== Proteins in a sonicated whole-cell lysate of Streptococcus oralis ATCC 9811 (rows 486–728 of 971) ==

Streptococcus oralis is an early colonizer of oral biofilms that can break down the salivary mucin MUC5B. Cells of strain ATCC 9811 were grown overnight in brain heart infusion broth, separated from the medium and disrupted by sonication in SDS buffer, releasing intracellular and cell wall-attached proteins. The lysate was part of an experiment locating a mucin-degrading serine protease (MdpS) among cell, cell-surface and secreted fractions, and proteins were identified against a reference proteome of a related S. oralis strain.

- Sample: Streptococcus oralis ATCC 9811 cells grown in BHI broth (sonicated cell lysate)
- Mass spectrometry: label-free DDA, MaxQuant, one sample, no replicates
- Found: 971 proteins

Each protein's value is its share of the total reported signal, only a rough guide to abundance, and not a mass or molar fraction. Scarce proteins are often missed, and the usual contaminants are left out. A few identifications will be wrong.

- HMPREF1125_0937, Oligopeptide ABC transporter, oligopeptide-binding protein [J4UDA0] | 130 ppm
- cpsD, Tyrosine-protein kinase CpsD [J4THG7] | 130 ppm
- HMPREF1125_2011, Scavenger mRNA decapping enzyme [J4K8V4] | 130 ppm
- rsmA, Ribosomal RNA small subunit methyltransferase A [J4U9P8] | 130 ppm
- xth, Exodeoxyribonuclease III [J5H2D1] | 130 ppm
- HMPREF1125_1253, Phospho-2-dehydro-3-deoxyheptonate aldolase [J5GVE5] | 130 ppm
- HMPREF1125_1663, Spermidine synthase [J4THF2] | 130 ppm
- mutS2, Endonuclease MutS2 [J5GSI3] | 130 ppm
- HMPREF1125_1887, Putative pre-16S rRNA nuclease [J4TBM2] | 130 ppm
- HMPREF1125_0391, Transcriptional regulator, Spx/MgsR family [J4UDG0] | 130 ppm
- HMPREF1125_1261, Primosomal protein DnaI N-terminal domain protein [J4K9X1] | 130 ppm
- pulA, Pullulanase, type I [J4UD70] | 130 ppm
- HMPREF1125_2004, PF04296 family protein [J5GN55] | 130 ppm
- HMPREF1125_0230, Cof-like hydrolase [J5GIH2] | 130 ppm
- HMPREF1125_1039, DEAD/DEAH box helicase [J5GSG9] | 120 ppm
- HMPREF1125_1273, PF15507 domain protein [J5H2N8] | 120 ppm
- dut, dUTP diphosphatase [J4TGH5] | 120 ppm
- HMPREF1125_1970, Bacterial pullanase-associated domain protein [J5GCN8] | 120 ppm
- rlmN, Probable dual-specificity RNA methyltransferase RlmN [J4TEF3] | 120 ppm
- ndpA, Nucleoid-associated protein NdpA [J4UDC3] | 120 ppm
- yvcJ, Nucleotide-binding protein HMPREF1125_0342 [J4TEU2] | 120 ppm
- dnaB, Replicative DNA helicase [J4K7H2] | 120 ppm
- HMPREF1125_0332, FAD dependent oxidoreductase [J5GKV2] | 120 ppm
- HMPREF1125_0773, TPP-dependent acetoin dehydrogenase complex, E2 component, dihydrolipoyllysine-residue acetyltransferase family protein [J5GKU6] | 120 ppm
- HMPREF1125_1206, N-acetyldiaminopimelate deacetylase [J5GY27] | 120 ppm
- HMPREF1125_1898, Competence-induced protein Ccs4 family protein [J5GJR9] | 120 ppm
- HMPREF1125_1716, Cell wall-active antibiotics response protein [J5GZ91] | 120 ppm
- HMPREF1125_0726, Peptidase C26 [J4TEK1] | 110 ppm
- pdxS, Pyridoxal 5-phosphate synthase subunit PdxS [J4K8C7] | 110 ppm
- queA, S-adenosylmethionine:tRNA ribosyltransferase-isomerase [J4K8D5] | 110 ppm
- rqcH, Rqc2 homolog RqcH [J4TE31] | 110 ppm
- pcrA, ATP-dependent DNA helicase [J5GJF0] | 110 ppm
- HMPREF1125_1305, ABC transporter transmembrane region [J4TIE7] | 110 ppm
- HMPREF1125_0495, Alpha amylase, catalytic domain protein [J4K8D9] | 110 ppm
- HMPREF1125_1350, Oxidoreductase, aldo/keto reductase family protein [J4TH55] | 110 ppm
- ruvA, Holliday junction branch migration complex subunit RuvA [J4TBP3] | 110 ppm
- tsaD, MdpS or WP_139689690 tRNA (adenosine(37)-N6)-threonylcarbamoyltransferase complex transferase subunit TsaD [J4K8T1] | 110 ppm
- HMPREF1125_1612, Cell wall-binding repeat protein [J5GYY8] | 110 ppm
- ilvA, L-threonine dehydratase [J4UG00] | 110 ppm
- HMPREF1125_0624, Branched-chain amino acid ABC transporter, permease protein [J4UCQ4] | 110 ppm
- HMPREF1125_1935, Histidine phosphatase superfamily (Branch 1) [J4UA41] | 110 ppm
- HMPREF1125_0622, PF03193 domain protein [J4K8B7] | 110 ppm
- HMPREF1125_1983, KR domain protein [J4K8U0] | 110 ppm
- rfbB, dTDP-glucose 4,6-dehydratase [J5GSG8] | 100 ppm
- HMPREF1125_1426, Transcriptional regulator, LysR family [J4UFX8] | 100 ppm
- HMPREF1125_0632, PF11184 family protein [J5GT57] | 100 ppm
- HMPREF1125_1662, ABC transporter, ATP-binding protein [J5GT91] | 100 ppm
- rpiA, Ribose-5-phosphate isomerase A [J4UDA6] | 100 ppm
- HMPREF1125_0407, DNA translocase FtsK [J4UDR8] | 100 ppm
- HMPREF1125_1442, Isochorismatase family protein [J4TH97] | 100 ppm
- HMPREF1125_1150, Acyltransferase [J4UB08] | 100 ppm
- pyrD, Dihydroorotate dehydrogenase [J4TF10] | 100 ppm
- HMPREF1125_0054, Cyclic-di-AMP phosphodiesterase [J4TC08] | 98 ppm
- vraR, Response regulator protein VraR [J5GSC5] | 98 ppm
- HMPREF1125_0732, Adenylate cyclase [J4K8E9] | 98 ppm
- pbpX, Penicillin-binding protein 2X [J4TFL7] | 98 ppm
- cmk, Cytidylate kinase [J5GTV5] | 97 ppm
- nrdR, Transcriptional repressor NrdR [J4UH75] | 97 ppm
- HMPREF1125_1192, ABC transporter transmembrane region [J4UFD8] | 96 ppm
- HMPREF1125_0255, endopeptidase La [J5GBK6] | 96 ppm
- HMPREF1125_0729, Amino acid metabolism domain protein [J4TF15] | 95 ppm
- HMPREF1125_0214, Aminopeptidase C domain protein [J4TB86] | 95 ppm
- HMPREF1125_0135, Putative NrdI-like protein [J4TFF2] | 94 ppm
- HMPREF1125_0775, lipoate--protein ligase [J4K8F2] | 93 ppm
- HMPREF1125_0351, YbbR-like protein [J4TEI5] | 93 ppm
- HMPREF1125_0029, tRNA-dihydrouridine synthase [J5GKW7] | 92 ppm
- HMPREF1125_1537, Sucrose-6-phosphate hydrolase [J5GRU4] | 92 ppm
- spxA_2, Transcriptional regulator Spx [J4UA71] | 92 ppm
- mutL, DNA mismatch repair protein MutL [J4UA74] | 92 ppm
- HMPREF1125_0915, Redoxin [J5GL35] | 92 ppm
- HMPREF1125_1746, CoA-binding domain protein [J5GQP5] | 92 ppm
- HMPREF1125_1977, UPF0374 protein HMPREF1125_1977 [J4K8U3] | 91 ppm
- parE, DNA topoisomerase 4 subunit B [J4UDJ5] | 91 ppm
- rnz, Ribonuclease Z [J4UD66] | 90 ppm
- sepF, Cell division protein SepF [J4KA50] | 89 ppm
- HMPREF1125_0908, UbiC transcription regulator-associated domain protein [J4K8K1] | 89 ppm
- HMPREF1125_1307, PF04239 family protein [J5GV64] | 88 ppm
- dexB, Glucan 1,6-alpha-glucosidase [J4K9E0] | 88 ppm
- HMPREF1125_0425, DNA-binding protein [J5GKE5] | 87 ppm
- ysxC, Probable GTP-binding protein EngB [J4UD46] | 87 ppm
- HMPREF1125_2030, Na/Pi-cotransporter II-like protein [J5GV11] | 85 ppm
- gatD, Lipid II isoglutaminyl synthase (glutamine-hydrolyzing) subunit GatD [J5GZ39] | 85 ppm
- HMPREF1125_1304, Bacterial sugar transferase [J5H2G7] | 85 ppm
- HMPREF1125_1719, ABC transporter transmembrane region [J4THI2] | 85 ppm
- HMPREF1125_0343, Putative gluconeogenesis factor [J4TE86] | 84 ppm
- metE, 5-methyltetrahydropteroyltriglutamate--homocysteine methyltransferase [J4K9I3] | 84 ppm
- mgtA, Magnesium-transporting ATPase, P-type 1 [J5GJG6] | 83 ppm
- HMPREF1125_0408, Histone acetyltransferase Gcn5 [J5GM68] | 83 ppm
- trpD, Anthranilate phosphoribosyltransferase [J4K9W6] | 83 ppm
- HMPREF1125_1362, ABC transporter, ATP-binding protein [J4K9G0] | 81 ppm
- rsfS, Ribosomal silencing factor RsfS [J4UG95] | 81 ppm
- mecA, Adapter protein MecA [J5GKY8] | 81 ppm
- mnmG, tRNA uridine 5-carboxymethylaminomethyl modification enzyme MnmG [J4UE15] | 81 ppm
- HMPREF1125_1452, Putative phosphomethylpyrimidine kinase [J4TH47] | 79 ppm
- HMPREF1125_0507, LICD family protein [J5GT05] | 79 ppm
- HMPREF1125_0365, MarR family protein [J4UD29] | 78 ppm
- dnaX, DNA polymerase III subunit gamma/tau [J4K8H3] | 78 ppm
- HMPREF1125_1933, UPF0237 protein HMPREF1125_1933 [J4K7B5] | 78 ppm
- HMPREF1125_0488, Polyamine ABC transporter, ATP-binding protein [J5GTI3] | 78 ppm
- HMPREF1125_1613, Transcriptional regulatory protein, C-terminal domain protein [J4UFX5] | 77 ppm
- yaaA, S4 domain protein YaaA [J4K909] | 77 ppm
- nadD, Probable nicotinate-nucleotide adenylyltransferase [J5GZ84] | 77 ppm
- HMPREF1125_1098, S4 domain protein [J4K905] | 77 ppm
- HMPREF1125_1720, ABC transporter transmembrane region [J4UFR4] | 76 ppm
- hflX, GTPase HflX [J4K8K4] | 76 ppm
- mutS, DNA mismatch repair protein MutS [J4TBQ9] | 76 ppm
- htpX, Protease HtpX homolog [J4K8H0] | 75 ppm
- folA, Dihydrofolate reductase [J4TEP1] | 74 ppm
- mfd, Transcription-repair-coupling factor [J4TG19] | 74 ppm
- HMPREF1125_0650, Sortase [J5GS14] | 74 ppm
- rnc, Ribonuclease 3 [J4UDS3] | 73 ppm
- HMPREF1125_0362, Cell shape-determining protein [J4TF63] | 73 ppm
- HMPREF1125_0670, Calcineurin-like phosphoesterase family protein [J5GTT7] | 73 ppm
- rfbA, Glucose-1-phosphate thymidylyltransferase [J4THH9] | 73 ppm
- cah, Carbonate dehydratase [J4K975] | 72 ppm
- HMPREF1125_1131, CHAP domain protein [J5GPC0] | 72 ppm
- tmk, Thymidylate kinase [J4TEH2] | 72 ppm
- HMPREF1125_1555, bis(5-nucleosyl)-tetraphosphatase (symmetrical) [J4TH94] | 72 ppm
- HMPREF1125_1557, RNA-binding protein, YhbY family [J4UGC0] | 71 ppm
- HMPREF1125_1380, ABC transporter, ATP-binding protein [J5GS16] | 71 ppm
- HMPREF1125_0519, ABC transporter transmembrane region [J4K8K5] | 70 ppm
- HMPREF1125_1364, PF08796 family protein [J5GS79] | 70 ppm
- pstB_1, Phosphate ABC transporter, ATP-binding protein [J4TEG0] | 70 ppm
- pstB_2, Phosphate ABC transporter, ATP-binding protein [J5GKM9] | 69 ppm
- HMPREF1125_1782, PTS system sorbose subfamily IIB component [J4K968] | 69 ppm
- argH, Argininosuccinate lyase [J4K8S3] | 69 ppm
- HMPREF1125_0896, Tetratricopeptide repeat protein [J4TF23] | 69 ppm
- HMPREF1125_1539, 3-hydroxy-3-methylglutaryl coenzyme A reductase [J5GS49] | 66 ppm
- HMPREF1125_0897, PF01594 domain protein [J5GKX5] | 66 ppm
- HMPREF1125_1033, LysR substrate-binding domain protein [J5GM51] | 66 ppm
- HMPREF1125_1570, Tim44-like domain protein [J5GZF9] | 66 ppm
- HMPREF1125_0345, PF07006 family protein [J5GRN7] | 65 ppm
- HMPREF1125_1599, Cell division protein ZapA [J4K9I9] | 65 ppm
- HMPREF1125_0771, Putative TPP-dependent acetoin dehydrogenase complex, E1 component, alpha subunit [J4K8L7] | 65 ppm
- HMPREF1125_1536, PTS system sucrose-specific IIBC component [J4UG99] | 65 ppm
- HMPREF1125_1998, PF04282 family protein [J5GUX8] | 64 ppm
- HMPREF1125_1473, Uracil-DNA glycosylase family protein [J4K9H3] | 64 ppm
- HMPREF1125_0392, ABC transporter, permease protein [J4TEV0] | 64 ppm
- HMPREF1125_1025, Initiation-control protein YabA [J5GSL8] | 64 ppm
- rnr, Ribonuclease R [J5GL13] | 64 ppm
- HMPREF1125_1333, O-antigen ligase [J5GV94] | 63 ppm
- HMPREF1125_0918, 3-hydroxyacyl-[acyl-carrier-protein] dehydratase FabZ [J5GJH4] | 63 ppm
- gidB, Ribosomal RNA small subunit methyltransferase G [J5GKB7] | 63 ppm
- ylqF, Ribosome biogenesis GTPase A [J4K8E0] | 63 ppm
- aroD, 3-dehydroquinate dehydratase [J5GJB3] | 63 ppm
- mraW, Ribosomal RNA small subunit methyltransferase H [J4K8U1] | 62 ppm
- HMPREF1125_0243, RmuC domain protein [J5GIP6] | 62 ppm
- HMPREF1125_0235, Hydrolase, TatD family [J4U9S3] | 62 ppm
- HMPREF1125_1306, ABC transporter transmembrane region [J5GVB2] | 62 ppm
- HMPREF1125_0743, ABC transporter, ATP-binding protein [J4UDB5] | 62 ppm
- HMPREF1125_0040, Transcriptional regulator CtsR [J4K7H6] | 62 ppm
- trmD, tRNA (guanine-N(1)-)-methyltransferase [J5GRW4] | 62 ppm
- HMPREF1125_1461, Replication initiation and membrane attachment protein, DnaB/DnaD family [J4UG69] | 60 ppm
- HMPREF1125_0125, Peptidase dimerization domain protein [J5GMS3] | 60 ppm
- HMPREF1125_0469, 3-hydroxyacyl-[acyl-carrier-protein] dehydratase FabZ [J4UCY8] | 60 ppm
- pyrF, Orotidine 5-phosphate decarboxylase [J5GRV2] | 59 ppm
- nrdH, Glutaredoxin-like protein NrdH [J4UCZ1] | 59 ppm
- HMPREF1125_1814, Trk system potassium uptake protein TrkA, N-terminal domain protein [J4UF57] | 58 ppm
- pth, Peptidyl-tRNA hydrolase [J4UEP2] | 58 ppm
- HMPREF1125_1985, Thioredoxin domain protein [J4K8T8] | 58 ppm
- HMPREF1125_0604, PF09901 family protein [J4TEH6] | 58 ppm
- HMPREF1125_1506, Iron dependent repressor, metal binding/dimerization domain protein [J4K9I5] | 57 ppm
- HMPREF1125_1393, TipAS antibiotic-recognition domain protein [J4THK1] | 57 ppm
- HMPREF1125_1879, CorA-like protein [J4K7D7] | 56 ppm
- pyrK, Dihydroorotate dehydrogenase B (NAD(+)), electron transfer subunit [J5GKY2] | 56 ppm
- HMPREF1125_0625, Branched-chain amino acid ABC transporter, permease protein [J4K8D3] | 56 ppm
- rrmJ, Ribosomal RNA large subunit methyltransferase J [J5GM44] | 56 ppm
- HMPREF1125_1124, DNA-binding helix-turn-helix protein [J4UEP3] | 55 ppm
- HMPREF1125_1020, S1 domain protein [J4K8N1] | 55 ppm
- HMPREF1125_0491, ABC transporter, solute-binding protein [J5GJ57] | 54 ppm
- rumA_1, 23S rRNA (Uracil-5-)-methyltransferase RumA [J4UCL8] | 54 ppm
- HMPREF1125_0329, HAD ATPase, P-type, family IC [J5GKG9] | 54 ppm
- HMPREF1125_0506, Cell envelope-related transcriptional attenuator domain-containing protein [J4TEE3] | 54 ppm
- HMPREF1125_1239, Putative N-acetylneuraminate lyase [J4K9X5] | 54 ppm
- ecsA, ABC transporter, ATP-binding protein EcsA [J4UE62] | 54 ppm
- uvrB, UvrABC system protein B [J4TF67] | 54 ppm
- xseA, Exodeoxyribonuclease 7 large subunit [J4K8D4] | 54 ppm
- proA, Gamma-glutamyl phosphate reductase [J5GSD1] | 53 ppm
- mvaD, diphosphomevalonate decarboxylase [J5H0E5] | 53 ppm
- ung, Uracil-DNA glycosylase [J4UCN9] | 53 ppm
- addA, ATP-dependent helicase/nuclease subunit A [J4K8M0] | 52 ppm
- recJ, Single-stranded-DNA-specific exonuclease RecJ [J4K9K8] | 52 ppm
- thyA, Thymidylate synthase [J5GC94] | 52 ppm
- thlA, Acetyl-CoA acetyltransferase [J5GKY6] | 52 ppm
- ndk, Nucleoside diphosphate kinase [J5GSB1] | 51 ppm
- HMPREF1125_0137, MarR family transcriptional regulator [J4UE13] | 51 ppm
- dacA, Diadenylate cyclase [J4K8B3] | 50 ppm
- malR, HTH-type transcriptional regulator MalR [J4K983] | 49 ppm
- prmA, Ribosomal protein L11 methyltransferase [J4UH58] | 49 ppm
- HMPREF1125_0357, ABC transporter, ATP-binding protein [J5GT29] | 49 ppm
- HMPREF1125_0068, YigZ family protein [J5GDZ7] | 48 ppm
- dnaE, DNA polymerase III subunit alpha [J5GTZ6] | 48 ppm
- HMPREF1125_1616, RNA methylase, PF01170 family [J4K9F0] | 48 ppm
- HMPREF1125_1628, Putative dTDP-4-dehydrorhamnose 3,5-epimerase [J4UG33] | 47 ppm
- HMPREF1125_1485, Putative major cell-binding factor [J4TH84] | 47 ppm
- rsmI, Ribosomal RNA small subunit methyltransferase I [J5GQX4] | 47 ppm
- malQ, 4-alpha-glucanotransferase [J5GY31] | 47 ppm
- HMPREF1125_1389, Transcriptional regulator, TetR family [J4K9J0] | 46 ppm
- HMPREF1125_1035, PF04327 family protein [J5GT21] | 46 ppm
- HMPREF1125_1016, Acetyltransferase (GNAT) domain protein [J4K8P2] | 45 ppm
- HMPREF1125_0642, SUF system FeS assembly protein, NifU family [J5GMA3] | 45 ppm
- HMPREF1125_1591, PF06115 domain protein [J5GZQ7] | 45 ppm
- HMPREF1125_1994, Acetyltransferase (GNAT) domain protein [J5GN76] | 45 ppm
- HMPREF1125_1193, ABC transporter transmembrane region [J5GY05] | 44 ppm
- uppP, Undecaprenyl-diphosphatase [J4UGB8] | 44 ppm
- brpA, Biofilm regulatory protein A [J4K9K1] | 44 ppm
- coaC, Phosphopantothenoylcysteine decarboxylase [J4K8J4] | 43 ppm
- HMPREF1125_0511, Metallo-beta-lactamase domain protein [J5GS72] | 43 ppm
- HMPREF1125_1095, Beta-lactamase enzyme family protein [J5GPD2] | 43 ppm
- rfbD, dTDP-4-dehydrorhamnose reductase [J4UGB5] | 43 ppm
- HMPREF1125_0705, Cof-like hydrolase [J4K8K2] | 42 ppm
- HMPREF1125_1244, ABC transporter, solute-binding protein [J5H2D8] | 42 ppm
- radA, DNA repair protein RadA [J4UF82] | 42 ppm
- lacC, Tagatose-6-phosphate kinase [J4TE21] | 41 ppm
- HMPREF1125_0133, Response regulator receiver domain protein [J4UE19] | 41 ppm
- HMPREF1125_0703, VIT family protein [J5GSY0] | 40 ppm
- HMPREF1125_1725, Acetyltransferase (GNAT) domain protein [J4TH61] | 40 ppm
- HMPREF1125_0739, histidine kinase [J5GK25] | 40 ppm
- HMPREF1125_1429, DUF6287 domain-containing protein [J5GSY2] | 40 ppm
- folP, Dihydropteroate synthase [J4TB59] | 40 ppm
- HMPREF1125_0288, Uncharacterized protein [J4UHY3] | 39 ppm
- HMPREF1125_1217, Maltose/maltodextrin transport system permease protein [J4K989] | 39 ppm
- HMPREF1125_1481, Putative esterase [J5GSJ8] | 39 ppm
- HMPREF1125_0701, Putative bacteriocin ABC transporter [J4TF70] | 39 ppm
- recR, Recombination protein RecR [J5GV57] | 39 ppm
- HMPREF1125_0179, S1 RNA binding domain protein [J4UAT5] | 39 ppm
- proC, Pyrroline-5-carboxylate reductase [J4K8I1] | 39 ppm
- HMPREF1125_1997, PF08930 domain protein [J5GN18] | 39 ppm
- HMPREF1125_1218, ABC transporter, permease protein [J4TGP4] | 39 ppm
- HMPREF1125_0882, DNA polymerase III, epsilon subunit [J4TF49] | 39 ppm
- queD, 6-carboxy-5,6,7,8-tetrahydropterin synthase [J4TIE4] | 38 ppm
- scpB, Segregation and condensation protein B [J4TFH7] | 38 ppm
- HMPREF1125_0229, L-asparaginase, type II [J5GBN9] | 38 ppm
- HMPREF1125_0434, DHHA1 domain protein [J5GTA5] | 38 ppm
- nagB, Glucosamine-6-phosphate deaminase [J4UDD1] | 38 ppm
- HMPREF1125_1438, ABC transporter, ATP-binding protein [J4UFU2] | 37 ppm
- blpT, BlpT protein [J5GK41] | 37 ppm
- HMPREF1125_0293, X-linked nucleoside pyrophosphate hydrolase, N-terminal domain protein [J4KA47] | 37 ppm
- HMPREF1125_1388, Putative ComE operon protein 2 [J5GRZ5] | 37 ppm
- HMPREF1125_1105, ParB-like protein [J4TG14] | 37 ppm
- htrA, Serine protease do-like HtrA [J5GWA9] | 37 ppm
- leuC, 3-isopropylmalate dehydratase large subunit [J4TE42] | 37 ppm
- HMPREF1125_1288, MgsA AAA+ ATPase, C-terminal domain protein [J5GVF1] | 37 ppm